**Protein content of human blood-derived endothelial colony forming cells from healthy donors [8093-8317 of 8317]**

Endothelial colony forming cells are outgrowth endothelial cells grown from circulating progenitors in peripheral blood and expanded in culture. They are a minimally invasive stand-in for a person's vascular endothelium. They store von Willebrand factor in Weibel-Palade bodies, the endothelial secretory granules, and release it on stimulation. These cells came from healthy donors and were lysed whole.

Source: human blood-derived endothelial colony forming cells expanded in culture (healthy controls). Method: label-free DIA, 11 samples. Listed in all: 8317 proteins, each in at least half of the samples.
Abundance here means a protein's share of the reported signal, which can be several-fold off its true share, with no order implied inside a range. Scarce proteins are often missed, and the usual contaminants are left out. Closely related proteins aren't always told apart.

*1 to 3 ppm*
ADAMTS9; ADIPOR1; AGMO; AMIGO2; ANK3; ANKRD10; ANKS6; APPBP2; AREL1; ARHGAP6; ATG14.
ATP23; CARD11; CCND2; CEP135; CEP55; CHAF1A; CNNM4; CYBA; DGCR2; ENC1; FADS1.
FAM193B; FAM78A; GAS2L3; GATA2; GBP3; GLCCI1; GNG7; GPBP1; GPR161; GRPEL2; GUCY1B1.
HELLS; IFIT1; IFIT2; IFRD1; INO80B; KBTBD7; KLHL24; KLHL25; LIPT1; LRRC3; LRRC8B.
LTO1; MAGEH1; MARCHF7; MBD6; MIGA1; MLLT6; MRAS; MTRF1; NCAPD3; NOTCH2; OGN.
PANK3; PASK; PCDHGA4; PDK4; PELI1; PER1; PIK3CD; PLS1; PPIP5K1; PROB1; PSTPIP2.
RAMP2; RASGRF2; RESF1; RGPD5; RHOF; RHPN2; RNF6; RPS6KA2; RUBCN; SGIP1; SKI.
SLC16A7; SLC35G2; SLC9B2; SMAD6; SNAPC2; SOWAHC; SPON1; ST3GAL4; STEAP1; STK32C; TCHP.
TGFBR1; TIFA; TONSL; TSPAN11; TXNDC16; USP42; USP54; YAE1; ZHX1; ZKSCAN8; ZNF444.

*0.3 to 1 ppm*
ALDH5A1; ALS2CL; ANGEL1; ANKRD13D; APBA1; ARF1; ARRDC3; BCL6B.
BICRAL; CAMK1D; CBY1; CDCP1; CGAS; CKLF; CLK4; CLMN.
CNTNAP2; CORO2A; CPS1; CXCL1; DIP2C; DIS3L; DLG4; DTX2.
DUSP4; DYNC2I1; EFR3B; ELK4; EMILIN1; ENTPD7; EPHX2; FAM124A.
FAM167B; GFPT2; GLB1L; HIGD2A; HIVEP1; HYAL3; IKBKE; IL15RA.
KATNIP; KIAA1549; KIF11; KIF20A; KLHL26; KLRG1; KMT2C; LAMTOR4.
LRIG3; LRMDA; LRP1; MAP3K6; MCRIP2; METAP1D; MLX; MYSM1.
NETO2; NGRN; NLGN4Y/NLGN2; NLRP2; NPAT; NRG1; OCC1; ORMDL1.
PARP2; PBX1; PCDH19; PCDH7; PCDHGA12; PCDHGA3; PCNX1; PHLDB3.
PLTP; PM20D2; PRICKLE2; PTGS2; PTP4A3; PTPN6; PUSL1; RASSF7.
RASSF9; RFX2; SCLT1; SCML2; SCUBE2; SESN1; SLC25A26; SLC25A42.
SMIM11; SMIM7; SMPD2; SMYD2; SMYD4; SNAPC1; ST3GAL5; STC1.
STK17B; TAF1C; TAFAZZIN; TBXAS1; THAP4; TMCO4; TMEM143; TOB2.
TOPORS; TPCN2; TPX2; TRDMT1; TTC31; TTC39B; USP18; USP30.
UVSSA; VEZF1; WDFY2; ZC3H3; ZC3H8; ZFYVE28; ZNF219; ZNF395.

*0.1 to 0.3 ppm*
CKB; CRACD; LCMT2; MFSD4A; NOD1; ZKSCAN4.